tin-44 (Probable mitochondrial import inner membrane translocase subunit tin-44) in Caenorhabditis elegans [O02161]

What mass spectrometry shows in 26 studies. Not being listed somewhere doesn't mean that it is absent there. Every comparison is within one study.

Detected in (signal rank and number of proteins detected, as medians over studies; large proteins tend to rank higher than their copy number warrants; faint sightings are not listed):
young adult [no. 590 of 4900 (3 studies, 520 to 670)]
whole animal [no. 860 of 5000 (3 studies, 320 to 980)]
L4 larva [no. 1000 of 3800 (2 studies, 850 to 1200)]
larva [no. 970 of 3300 (1 study)]
whole organism [no. 1100 of 4100 (6 studies, 790 to 2400)]
dauer larva [no. 1200 of 3100 (1 study)]
gravid adult [no. 1300 of 3400 (1 study)]
adult worm [no. 1100 of 2100 (1 study)]
whole body [no. 1800 of 5200 (6 studies, 1200 to 2300)]
intestine [no. 1200 of 2100 (1 study)]
gonad [no. 1300 of 2500 (1 study)]

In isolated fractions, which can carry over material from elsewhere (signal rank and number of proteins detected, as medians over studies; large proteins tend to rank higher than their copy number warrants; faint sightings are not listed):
whole animal, insoluble fraction [no. 760 of 3900 (1 study)]
whole-animal lysate, insoluble fraction [no. 750 of 2700 (1 study)]
L4 larva, mitochondria [no. 1300 of 5900 (1 study)]

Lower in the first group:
adult day 10 vs adult day 1 [single whole adult Caenorhabditis elegans worms]: 1.9-fold (n=10)
adult day 5 vs adult day 1 [single whole adult Caenorhabditis elegans worms]: 1.9-fold (n=11)
day 6 vs day 0, wild type [insoluble protein aggregates from Caenorhabditis elegans]: 1.9-fold (n=3)
day 15 vs day 1 of adulthood, wild type [whole adult C. elegans worms]: 1.9-fold (n=4)

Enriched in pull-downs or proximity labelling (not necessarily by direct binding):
GCN-1 pull-down vs N2 control [GFP-Trap pull-downs from Caenorhabditis elegans]: 6.9-fold (n=3)
Sip1 pull-down vs pre-immune serum control, at 20 °C [antiserum co-immunoprecipitations from lysate of mixed-stage Caenorhabditis elegans worms]: 2.8-fold (n=3)
Hsp16.2 pull-down vs pre-immune serum control, at 20 °C [antiserum co-immunoprecipitations from lysate of mixed-stage Caenorhabditis elegans worms]: 4.1-fold (n=3)
ENDU-2::EGFP pull-down vs control pull-down [anti-GFP immunoprecipitates from Caenorhabditis elegans animals]: quantified only in ENDU-2 IP (n=2)